**DENND4A – C-myc promoter-binding protein, Homo sapiens [Q7Z401]**

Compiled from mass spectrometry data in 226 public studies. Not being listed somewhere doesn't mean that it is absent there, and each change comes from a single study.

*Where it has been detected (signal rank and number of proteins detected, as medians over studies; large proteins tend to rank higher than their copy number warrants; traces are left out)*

RC-K8 cells [#620 of 7800 (1 study)]
JJN-3 cells [#1100 of 8400 (1 study)]
dentate gyrus [#920 of 4900 (1 study)]
OCI-Ly1 cells [#1400 of 7900 (1 study)]
SeAx cells [#1100 of 3500 (1 study)]
D283 Med cells [#2000 of 9600 (1 study)]
KBM-7 cells [#1800 of 7500 (1 study)]
exocrine pancreas [#1800 of 6700 (1 study)]
pancreatic islets [#1900 of 6900 (1 study)]
blood neutrophils [#1600 of 4500 (2 studies, 190 to 3100)]
RPMI-8226 cells [#1900 of 6200 (2 studies, 1200 to 2600)]
CD3+ T cells [#1400 of 3100 (1 study)]
blood platelets [#1600 of 3700 (2 studies, 1100 to 2100)]
Ramos cells [#2200 of 6600 (3 studies, 2000 to 3400)]
Burkitt lymphoma tumor [#1900 of 4900 (1 study)]
T2 cells [#1900 of 4700 (1 study)]
MM.1S cells [#2300 of 7000 (3 studies, 1700 to 4600)]
lung tumor [#2300 of 6800 (2 studies, 2000 to 2500)]
choroid plexus organoids [#2200 of 6300 (1 study)]
NCI-H929 cells [#2700 of 8500 (1 study)]
vertebra [#2300 of 5700 (1 study)]
NALM-6 cells [#2800 of 8100 (1 study)]
A673 cells [#2400 of 5900 (2 studies, 1300 to 3400)]
lymphoma cell lines [#3000 of 9100 (1 study)]
COR-L24 cells [#2900 of 8500 (1 study)]
fibroblasts (Homo sapiens with Murine respirovirus) [#2700 of 7300 (1 study)]
THP-1 cells (Homo sapiens with Semliki Forest virus) [#2200 of 4900 (1 study)]
fibroblasts [#2700 of 7300 (1 study)]
OCI-AML3 cells [#2100 of 4300 (3 studies, 1500 to 2500)]
skull [#2300 of 5100 (1 study)]
SD-1 cells [#2500 of 5700 (1 study)]
iPSC-derived retinal pigment epithelium [#2900 of 7600 (1 study)]
platelets [#2000 of 3500 (4 studies, 1700 to 2400)]
ML-2 cells [#2600 of 5800 (1 study)]
vertebra bone marrow [#2500 of 5400 (1 study)]
skin-derived mast cells [#2200 of 4100 (1 study)]
Flp-In 293 cells [#3100 of 7700 (1 study)]
bone marrow plasma cells [#2700 of 5900 (1 study)]
TEX cells [#2900 of 6800 (1 study)]
AMO-1 cells [#1800 of 2600 (1 study)]
THP-1 macrophages (Homo sapiens with Vaccinia virus) [#3100 of 7200 (1 study)]
brain [#2900 of 6300 (1 study)]
THP-1 cells [#2800 of 6000 (11 studies, middle half 1900 to 3200)]
AML cells [#2900 of 6000 (3 studies, 1300 to 4200)]
HEL92.1.7 cells [#2800 of 5800 (1 study)]
HFFF-TERT fibroblasts (Homo sapiens with Human betaherpesvirus 5) [#3100 of 7000 (2 studies, 2600 to 3700)]
CD34+ hematopoietic stem/progenitor cells [#3100 of 7000 (1 study)]
Ewing sarcoma cells [#3300 of 7300 (1 study)]
SIG-M5 cells [#2900 of 5800 (1 study)]
peripheral blood mononuclear cells [#3100 of 6100 (4 studies, 2200 to 4000)]
fibroblasts (Homo sapiens with human cytomegalovirus) [#3200 of 6600 (1 study)]
MM6 cells [#3100 of 5900 (1 study)]
prostate cancer cells [#3700 of 8400 (2 studies, 1900 to 5600)]
HFFF2 cells [#3300 of 6700 (1 study)]
pelvis [#3000 of 5400 (1 study)]
pleura [#3100 of 5500 (1 study)]
PL-21 cells [#3100 of 5700 (1 study)]
Mono-Mac-6 cells [#3200 of 6000 (1 study)]
HFFF2 cells (Homo sapiens with Human betaherpesvirus 5) [#3400 of 6800 (1 study)]
Huh7 cells [#3700 of 7900 (6 studies, 3100 to 5000)]
MIA PaCa-2 cells [#3500 of 7000 (1 study)]
cultured breast cell line [#3500 of 6900 (1 study)]
THP-1 macrophages [#3300 of 6300 (2 studies, 3100 to 3600)]
MOLM-13 cells [#3700 of 7600 (2 studies, 3000 to 4400)]
CD4+ CAR-T cells [#3000 of 5100 (1 study)]
HaCaT cells (Homo sapiens with Human alphaherpesvirus 1) [#3500 of 6600 (1 study)]
dermal fibroblasts [#3300 of 5700 (2 studies, 1400 to 5100)]
HEK293 cells [#3700 of 7200 (15 studies, middle half 3400 to 4200)]
HEK293T cells [#3800 of 7400 (11 studies, middle half 3100 to 4700)]
mesenchymal stem cells [#3600 of 6900 (2 studies, 2400 to 4800)]
Huh7 cells (Homo sapiens with MERS coronavirus) [#3600 of 6900 (1 study)]
CD8+ CAR-T cells [#3500 of 6400 (1 study)]
HL-60 cells [#3400 of 5700 (1 study)]
EOL-1 cells [#3400 of 5900 (1 study)]
K562 cells [#3700 of 7100 (11 studies, middle half 3400 to 4600)]
SET-2 cells [#3400 of 5900 (1 study)]
SUM159PT cells [#3300 of 5600 (2 studies, 3100 to 3600)]
T cells [#3000 of 4400 (3 studies, 2500 to 3600)]
OCI-AML2 cells [#3500 of 6100 (1 study)]
LS180 cells [#4700 of 11000 (1 study)]
HFFF-TERT fibroblasts (Homo sapiens with human cytomegalovirus) [#3900 of 7300 (1 study)]
U-937 cells [#3700 of 6400 (3 studies, 3100 to 4000)]
renal proximal tubular epithelial cells [#4000 of 7500 (1 study)]
renal proximal tubular epithelial cells (Homo sapiens with BK polyomavirus) [#4000 of 7500 (1 study)]
OPM-2 cells [#4200 of 8100 (1 study)]
Huh7 cells (Homo sapiens with Severe acute respiratory syndrome coronavirus 2) [#4100 of 7600 (1 study)]
Huh7 cells (Homo sapiens with SARS coronavirus) [#3800 of 6500 (1 study)]
LP-1 cells [#4300 of 8100 (1 study)]
synovial membrane [#4000 of 7000 (1 study)]
OCI-AML5 cells [#3700 of 5900 (1 study)]
22Rv1 cells [#4100 of 7300 (1 study)]
A375 cells [#4200 of 7500 (2 studies, 3000 to 5400)]
SW480 cells [#4500 of 8500 (2 studies, 3700 to 5300)]
MV4-11 cells [#4200 of 7400 (3 studies, 3000 to 4800)]
VL-17A cells [#3800 of 6100 (1 study)]
A549 cells [#4200 of 7300 (3 studies, 2700 to 6100)]
LM2 cells [#4200 of 7100 (1 study)]
HEK293 Flp-In cells [#4500 of 8400 (1 study)]
293T cells (Homo sapiens with Severe acute respiratory syndrome coronavirus 2) [#4400 of 7600 (1 study)]
SKM-1 cells [#3900 of 6000 (1 study)]
cultured cancer cells [#4600 of 8300 (1 study)]
pancreatic cancer cells [#4000 of 6300 (1 study)]
293T cells [#4400 of 7600 (1 study)]
HepG2 cells [#4600 of 8300 (4 studies, 3400 to 5400)]
liver [#3800 of 5600 (3 studies, 2900 to 4600)]
RKO cells [#4300 of 7300 (3 studies, 2900 to 4600)]
iPSC-derived microglia [#4100 of 6500 (1 study)]
mesangial cells [#4200 of 6800 (1 study)]
SK-MEL-147 cells [#4500 of 8000 (1 study)]
anterior lens capsule [#3800 of 5500 (1 study)]
urothelial cells (Homo sapiens with BK polyomavirus) [#4500 of 7500 (1 study)]
Flp-In T-REx 293 cells [#4700 of 8300 (1 study)]
induced pluripotent stem cells [#4600 of 7700 (1 study)]
urothelial cells [#4500 of 7500 (1 study)]
Kasumi-1 cells [#4000 of 5900 (1 study)]
hTERT RPE-1 cells [#4500 of 7100 (1 study)]
Jurkat cells [#4600 of 7600 (4 studies, 3300 to 6000)]
GAMG cells [#4400 of 6600 (1 study)]
U1 cells (Homo sapiens with Human immunodeficiency virus 1) [#4300 of 6400 (1 study)]
Hep3B2.1-7 cells [#4400 of 6600 (1 study)]
TT cells [#4900 of 8100 (1 study)]
dermal microvascular endothelial cells [#4400 of 6500 (1 study)]
retinal pigment epithelium [#4600 of 7100 (1 study)]
HaCaT cells [#5000 of 8400 (3 studies, 3600 to 6600)]
iPSC-derived macrophages [#5200 of 9100 (1 study)]
kidney [#4400 of 6400 (1 study)]
LNCaP cells [#4400 of 6300 (1 study)]
pancreatic tumor [#5000 of 8200 (2 studies, 4100 to 5900)]
U2OS cells [#4900 of 8000 (5 studies, 3900 to 6300)]
BE(2)-C cells [#4700 of 7400 (1 study)]
HT-1080 cells [#5200 of 8900 (1 study)]
HMy2.C1R cells [#4900 of 7700 (1 study)]
liver metastasis [#4700 of 7000 (1 study)]
1321N1 cells [#5800 of 11000 (1 study)]
MCF10A cells [#4900 of 7500 (2 studies, 3700 to 6000)]
kidney tubular epithelial cells [#5500 of 9200 (1 study)]
iPSC-derived cardiomyocytes [#6000 of 11000 (1 study)]
PSN1 cells [#5500 of 8900 (1 study)]
T-REx-293 cells [#5500 of 8900 (1 study)]
HAP1 cells [#5300 of 8100 (2 studies, 5200 to 5500)]
cerebral organoids [#5200 of 7800 (1 study)]
Merkel cell carcinoma xenograft tumor (Homo sapiens with Mus musculus) [#6100 of 11000 (1 study)]
SNU-C5 cells [#5300 of 8000 (1 study)]
SH-SY5Y cells [#5800 of 9400 (4 studies, 4900 to 6600)]
BLM cells [#5300 of 7700 (1 study)]
SK-MEL-28 cells [#6300 of 11000 (1 study)]
ARPE-19 cells [#5500 of 8300 (1 study)]
SNU-C5 cells (Homo sapiens with Escherichia coli) [#5800 of 9100 (1 study)]
NCI-H2030 cells [#5500 of 7900 (1 study)]
MCF7 cells [#5500 of 7800 (1 study)]
LPS141 cells [#5600 of 8200 (1 study)]
HCT116 cells [#6500 of 9900 (2 studies, 6200 to 6800)]
MDA-MB-468 cells [#7000 of 11000 (1 study)]

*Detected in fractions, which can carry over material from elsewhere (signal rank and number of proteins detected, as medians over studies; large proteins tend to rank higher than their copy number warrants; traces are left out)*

HEK293F cells, cytoplasm [#600 of 5700 (1 study)]
SK-N-BE(2)-C cells, plasma membrane [#1100 of 4900 (1 study)]
Huh7 cells, cytoplasm [#1600 of 5700 (1 study)]

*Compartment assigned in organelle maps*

cytosol (UniProt gives nucleus) [NCI-H2009 cells, NCI-H727 cells, SGBS preadipocytes, THP-1 cells]

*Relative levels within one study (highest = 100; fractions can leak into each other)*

HCC1419 cells 100, T47D cells 83, MCF7 cells 82, HCC1143 cells 78, down to CAL-51 cells 44
MM1 cells 100, SD-1 cells 84, OCI-AML3 cells 84, ML-2 cells 77, down to NB4 cells 12
MHH-CALL-2 cells 100, TALL-104 cells 55, NALL-1 cells 53, ALL-SIL cells 47, down to REH cells 14
COR-L24 cells 100, TT cells 34, KYSE-270 cells 4, SU.86.86 cells 3
HEK293T cells 100, U2OS cells 71, RPE1 cells 46, HCT116 cells 29
K562 cells 100, SK-MEL-147 cells 70, Jurkat cells 50, BLM cells 43, down to NCI-H1975 cells 31

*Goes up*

migrasomes purified from human 786-O renal carcinoma cells; ITM2B knockdown vs control: 1.9x (n=3)
differentiated epithelial cells of human colon organoids grown in vitro vs stem cells of human colon organoids grown in vitro; differentiated cells vs stem cells: 1.7x (n=3)
embryoid bodies differentiated from human H9 embryonic stem cells vs human H9 embryonic stem cells; embryoid body differentiation vs undifferentiated stem cells: 1.4x (n=3)
human HMC3 microglial cells; Torin2 (24 h) vs DMSO: 1.7x (n=3)
cultured human umbilical vein endothelial cells; interferon gamma vs untreated: 1.9x (n=3)
H9 human embryonic stem cells differentiating into induced neurons by NGN2 induction; day 1 vs day 0 of neuronal differentiation: 1.9x (n=2)
H9 human embryonic stem cells differentiating into induced neurons by NGN2 induction; day 2 vs day 0 of neuronal differentiation: 2.7x (n=2)
H9 human embryonic stem cells differentiating into induced neurons by NGN2 induction; day 4 vs day 0 of neuronal differentiation: 3x (n=2)
H9 human embryonic stem cells differentiating into induced neurons by NGN2 induction; day 6 vs day 0 of neuronal differentiation: 2.8x (n=2); this study has 3 more such comparisons
human iPSC-derived cells carrying doxycycline-inducible NGN2, cultured feeder-free; day 7 of neuronal induction vs undifferentiated iPSCs: quantified only in Day 7 neurons (n=3)
human iPSC-derived cells carrying doxycycline-inducible NGN2, cultured feeder-free; day 14 of neuronal induction vs undifferentiated iPSCs: quantified only in Day 14 neurons (n=3)
human iPSC-derived endothelial cells vs human induced pluripotent stem cells; iPSC-derived endothelial cells (day 21) vs undifferentiated iPSCs: quantified only in iEC (n=3)
human KOLF2.1J iPSCs differentiated into neurons in culture; day 3 of neuronal differentiation vs undifferentiated iPSCs: 3x (n=5)
human KOLF2.1J iPSCs differentiated into neurons in culture; day 7 of neuronal differentiation vs undifferentiated iPSCs: 3.5x (n=5)
human KOLF2.1J iPSCs differentiated into neurons in culture; day 21 of neuronal differentiation vs undifferentiated iPSCs: 3.3x (n=5)
human Ff-I01 iPSCs differentiated into hepatocyte-like cells in 2D culture; day 21 of differentiation vs day 0 iPSCs: 23x (n=3)
human LM3 hepatocellular carcinoma cells; MALAT1 knockdown vs negative control: quantified only in MALAT1 knockdown (n=3)
human MCF7 breast cancer cells; long-term estrogen-deprived (LTED) cells in their own estrogen-free medium vs parental cells in normal medium: 2x (n=3)
human MCF7 breast cancer cells; tamoxifen-resistant (TAMR) cells with 4-hydroxytamoxifen vs parental cells in normal medium: 2.3x (n=3)
human NCI-H1944 lung adenocarcinoma cells; IFN-γ (24 h) vs no IFN-γ, both with negative control siRNA: 1.4x (n=3)
human NCI-H1944 lung adenocarcinoma cells; IFN-γ (48 h) vs no IFN-γ, both with negative control siRNA: 1.4x (n=3)
human NCI-H1944 lung adenocarcinoma cells; IFN-γ (24 h) vs no IFN-γ, both with PTP4A1 siRNA: 1.4x (n=3)
human NCI-H1944 lung adenocarcinoma cells; IFN-γ (48 h) vs no IFN-γ, both with PTP4A1 siRNA: 1.4x (n=3)

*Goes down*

laser-microdissected epithelial cells from human fallopian tube lesions and high-grade serous carcinoma; invasive carcinoma vs FOXJ1-negative epithelium: 1.7x (n=6)
human HEK293 wild-type cells; hypoxia (1% O2, 1 week) vs normoxia (21% O2): 1.8x (n=3)
human HEK293T cells; MG132 vs DMSO in complete medium: 1.9x (n=4)
proliferative early-passage human IMR90 lung fibroblasts; DMAG-17 (3 days) vs untreated: 3.1x (n=3)
human induced pluripotent stem cells 201B7 vs human dermal fibroblasts HDF1388 in culture; iPSC 201B7 vs parental dermal fibroblasts: 1.6x (n=3)
human K562 cells with SNORD98 gene inactivated; PMA vs untreated, in SNORD98-inactivated cells: 1.7x (n=4)
human K562 cells with SNORD91A gene inactivated; PMA vs untreated, in SNORD91A-inactivated cells: 2.2x (n=4)
human induced pluripotent stem cell-derived retinal pigment epithelium monolayers; 48 h after enzymatic dissociation vs undissociated monolayer: 1.5x (n=3)
in vitro differentiated human SGBS adipocytes; 10 µM TBBPA vs DMSO (8 days): 1.5x (n=4)
human SW620 colorectal adenocarcinoma cells vs human SW480 colorectal adenocarcinoma cells; SW620 vs SW480 cells: 1.3x (n=3)

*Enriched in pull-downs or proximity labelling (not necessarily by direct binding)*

anti-FLAG pull-downs from human 293FT cells; FLAG-SPSB1 pull-down vs empty vector pull-down: quantified only in SPSB1 bait (n=4)
streptavidin pull-downs of biotinylated proteins from human cells with doxycycline-inducible TurboID fusions; RAF1 catalytic domain-TurboID vs GFP-TurboID, both in full medium: 2x (n=3)
streptavidin pull-downs of biotinylated proteins from human cells with doxycycline-inducible TurboID fusions; RAF1 catalytic domain-TurboID vs GFP-TurboID, both serum starved for 20 h: 2x (n=3)
streptavidin pull-downs of biotinylated proteins from human cells with doxycycline-inducible TurboID fusions; RAF1 catalytic domain-TurboID vs GFP-TurboID, both amino acid starved for 30 min: 2.1x (n=3)
anti-HA pull-downs from human cultured cells arrested in mitosis with nocodazole and treated with BI-2536; PLK1-3HA pull-down vs control pull-down: quantified only in PLK1-3HA (n=6)
streptavidin pull-downs of BioID-labelled proteins from human Flp-In T-REx 293 cells; PIH1D1 BioID vs EGFP BioID, with FBS: quantified only in PIH1D1 FBS (n=3)
streptavidin pull-downs of BioID-labelled proteins from human Flp-In T-REx 293 cells; PIH1D1 BioID vs EGFP BioID, starvation: quantified only in PIH1D1 starved (n=3)
streptavidin pull-downs of BioID-labelled proteins from human Flp-In T-REx 293 cells; RPAP3 BioID vs EGFP BioID, with FBS: quantified only in RPAP3 FBS (n=3)
anti-GFP pull-downs from human HEK293T cells transiently expressing GFP-fusion proteins; GFP-TRIB3 pull-down vs GFP alone: 13x (n=3)
anti-GFP pull-downs from human HEK293T cells transiently expressing GFP-fusion proteins; GFP-TRIB3 N-terminal deletion pull-down vs GFP alone: 10x (n=3)
anti-GFP pull-downs from human HEK293T cells transiently expressing GFP-fusion proteins; GFP-TRIB3 C-terminal deletion pull-down vs GFP alone: 13x (n=3)

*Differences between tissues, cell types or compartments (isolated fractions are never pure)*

human HEK293T cells expressing cleavable epitope-tagged REEP5; microsomes vs cell lysate: 1.4x lower (n=3)

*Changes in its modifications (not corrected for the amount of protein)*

K1235 acetylation (Q7Z401): human HAP1 cells; HDAC3 knockout with catalytically inactive HDAC3 vs wild type: 1.3x lower (n=3)
S1015 phosphorylation (Q7Z401): washed blood platelets from healthy adult volunteers; CRP-XL (10 µg/ml, 5 min) vs resting: 3x higher (n=5)
S1015 phosphorylation (Q7Z401): human cardiac myocytes (HCM) in culture; 10% serum (10 min) vs untreated: 1.6x higher (n=4)
S1015 phosphorylation (Q7Z401): human HaCaT cells; 10% serum (10 min) vs untreated: 2.3x higher (n=4)
S1015 phosphorylation (Q7Z401): human MIA PaCa-2 cells; 10% serum (10 min) vs untreated: 1.5x higher (n=4)
S1015 phosphorylation (Q7Z401): human retinal pigment epithelial cells; USP7 inhibitor (2 h) vs untreated: 1.4x lower (n=3)
S1035 phosphorylation (Q7Z401): human cardiac myocytes (HCM) in culture; 10% serum (10 min) vs untreated: 1.6x higher (n=4)
S1035 phosphorylation (Q7Z401): FACS-sorted erythroid cells from in vitro differentiation of human CD34+ hematopoietic stem and progenitor cells; orthochromatic stage vs polychromatophilic stage: 2.3x higher (n=4)
S1035 phosphorylation (Q7Z401): human MCF7 breast cancer cells; tamoxifen-resistant (TAMR) vs parental, both serum-starved and unstimulated: 5.1x higher (n=3)
S1035 phosphorylation (Q7Z401): human pancreatic islets from an organ donor; GLP-1 (100 nM) vs buffer with 10 mM glucose: 2.2x lower (n=4)
S1093 phosphorylation (Q7Z401): human BL-2 Burkitt lymphoma cells; 30 min anti-IgM stimulation vs unstimulated, both with DMSO solvent: 2x higher (n=2)
S1099 phosphorylation (Q7Z401): human BL-2 Burkitt lymphoma cells; 30 min anti-IgM stimulation vs unstimulated, both with DMSO solvent: 1.3x lower (n=2)
S1151 phosphorylation (Q7Z401): human PANC-1 pancreatic carcinoma cells; vvDD-IL2 vaccinia virus infection vs mock: 1.3x higher (n=4)
S1151 phosphorylation (Q7Z401): human skin-derived mast cells cultured from skin; SCF (8 min) vs untreated: 2x higher (n=3)
S1225 phosphorylation (Q7Z401): human BL-2 Burkitt lymphoma cells; 30 min anti-IgM stimulation vs unstimulated, both with DMSO solvent: 1.6x higher (n=2)
S1225 phosphorylation (Q7Z401): human OVCAR5 ovarian cancer cells; cisplatin for 24 h vs untreated, V5-CT45 cells: 1.8x lower (n=4)
S1240 phosphorylation (Q7Z401): human 59M ovarian cancer cells; CT45 siRNA vs control siRNA, carboplatin: 1.6x lower (n=4)
S1240 phosphorylation (Q7Z401): human H1944 lung adenocarcinoma cells grown after hormone deprivation; hydrocortisone (2.75 µM, 48 h) vs vehicle: 2.5x higher (n=3)
S1251 phosphorylation (Q7Z401): human HaCaT cells; 10% serum (10 min) vs untreated: 4.4x lower (n=4)
S1256 phosphorylation (Q7Z401): human ML-1 cells; 10% serum (10 min) vs untreated: 7x higher (n=4)
S1281 phosphorylation (Q7Z401): human BL-2 Burkitt lymphoma cells; 30 min anti-IgM stimulation vs unstimulated, both with DMSO solvent: 3.2x higher (n=2)
S1281 phosphorylation (Q7Z401): human cardiac myocytes (HCM) in culture; 10% serum (10 min) vs untreated: 4.1x higher (n=4)
S1281 phosphorylation (Q7Z401): human DLD-1 cells; 10% serum (10 min) vs untreated: 54x higher (n=4)
S1281 phosphorylation (Q7Z401): human HaCaT cells; 10% serum (10 min) vs untreated: 25x higher (n=4)
S1281 phosphorylation (Q7Z401): human HepG2 cells; 10% serum (10 min) vs untreated: 27x higher (n=4)
S1281 phosphorylation (Q7Z401): human ML-1 cells; 10% serum (10 min) vs untreated: 5.3x higher (n=4)
S1404 phosphorylation (Q7Z401): washed blood platelets from healthy adult volunteers; CRP-XL (10 µg/ml, 5 min) vs resting: 1.6x lower (n=5)
S1404 and/or S1410 phosphorylation (Q7Z401): human 59M ovarian cancer cells; CT45 siRNA vs control siRNA, untreated: 1.9x higher (n=4)
S1511 phosphorylation (Q7Z401): differentiated human SGBS adipocytes at day 12; 2 µM rosiglitazone vs solvent control: 1.8x higher (n=4)
S1511 phosphorylation (Q7Z401): differentiated human SGBS adipocytes at day 12 vs human SGBS preadipocytes; differentiated adipocytes (solvent) vs preadipocytes: 1.8x higher (n=4)
S1587 phosphorylation (Q7Z401): human 59M ovarian cancer cells; carboplatin vs untreated, control siRNA: 3.1x lower (n=4)
S1587 phosphorylation (Q7Z401): human BL-2 Burkitt lymphoma cells; rapamycin vs DMSO, both with anti-IgM: 3x lower (n=2)
S1587 phosphorylation (Q7Z401): human OVCAR5 ovarian cancer cells; cisplatin for 24 h vs untreated, V5-CT45 cells: 4.4x lower (n=4)
S1587 phosphorylation (Q7Z401): human RPE1 epithelial cells; DYRK1B-SFB overexpression (doxycycline, 36 h) vs DYRK1B control line: 1.4x higher (n=2)
S1587 phosphorylation (Q7Z401): differentiated human SGBS adipocytes at day 12; 2 µM rosiglitazone vs solvent control: 2x higher (n=4)
S1587 phosphorylation (Q7Z401): differentiated human SGBS adipocytes at day 12 vs human SGBS preadipocytes; differentiated adipocytes (solvent) vs preadipocytes: 1.8x higher (n=4)
S1587 phosphorylation (Q7Z401): human pluripotent stem cells differentiating into cerebral organoids; 8 days vs 0 min of differentiation: 2.6x higher (n=4)
S1589 phosphorylation (Q7Z401): human BL-2 Burkitt lymphoma cells; rapamycin vs DMSO, both with anti-IgM: 3.4x lower (n=2)
S1589 phosphorylation (Q7Z401): differentiated human SGBS adipocytes at day 12; 2 µM rosiglitazone vs solvent control: 2.1x higher (n=4)
S1589 phosphorylation (Q7Z401): differentiated human SGBS adipocytes at day 12 vs human SGBS preadipocytes; differentiated adipocytes (solvent) vs preadipocytes: 1.8x higher (n=4)
S1589 phosphorylation (Q7Z401): human skin-derived mast cells cultured from skin; SCF (30 min) vs untreated: 1.7x lower (n=3)
S1589 phosphorylation (Q7Z401): human skin-derived mast cells cultured from foreskin tissue; SCF (30 min) vs untreated: 1.7x lower (n=3)
S1591 phosphorylation (Q7Z401): human BL-2 Burkitt lymphoma cells; rapamycin vs DMSO, both with anti-IgM: 6.5x lower (n=2)
S1591 phosphorylation (Q7Z401): human PANC-1 pancreatic carcinoma cells; vvDD-IL2 vaccinia virus infection vs mock: 1.9x higher (n=4)
S731 phosphorylation (Q7Z401): human BL-2 Burkitt lymphoma cells; 30 min anti-IgM stimulation vs unstimulated, both with DMSO solvent: 1.6x lower (n=2)
S731 phosphorylation (Q7Z401): human cardiac myocytes (HCM) in culture; 10% serum (10 min) vs untreated: 1.9x lower (n=4)
S731 phosphorylation (Q7Z401): human HaCaT cells; 10% serum (10 min) vs untreated: 2.4x lower (n=4)
S731 phosphorylation (Q7Z401): human HEK293 cells; 14H SGK inhibitor vs DMSO, both with IGF1: 1.5x lower (n=3)
S731 phosphorylation (Q7Z401): human MIA PaCa-2 cells; 10% serum (10 min) vs untreated: 33x lower (n=4)
S731 phosphorylation (Q7Z401): human RC-K8 lymphoma cell clones; ZNF217 knockout vs wild type: 1.9x higher (n=4)
S731 phosphorylation (Q7Z401): human RPE1 epithelial cells; DYRK1B-SFB overexpression (doxycycline, 36 h) vs DYRK1B control line: 1.5x lower (n=2)
S731 phosphorylation (Q7Z401): human skin-derived mast cells cultured from skin; SCF (8 min) vs untreated: 2.3x lower (n=3)
S731 phosphorylation (Q7Z401): human skin-derived mast cells cultured from foreskin tissue; SCF (8 min) vs untreated: 2.3x lower (n=3)
S731 phosphorylation (Q7Z401): human T24 bladder cancer cells; hypoxia and glucose deprivation vs normoxia and glucose-replete: 2.4x lower (n=3)
S922 phosphorylation (Q7Z401): human RPE1 epithelial cells; DYRK1B-SFB overexpression (doxycycline, 36 h) vs DYRK1B control line: 1.7x higher (n=2)
S957 phosphorylation (Q7Z401): human cardiac myocytes (HCM) in culture; 10% serum (10 min) vs untreated: 6.8x higher (n=4)
S994 phosphorylation (Q7Z401): washed blood platelets from healthy adult volunteers; CRP-XL (10 µg/ml, 5 min) vs resting: 1.4x higher (n=5)
T1130 phosphorylation (Q7Z401): differentiated human SGBS adipocytes at day 12; 2 µM rosiglitazone vs solvent control: quantified only in rosiglitazone (n=4)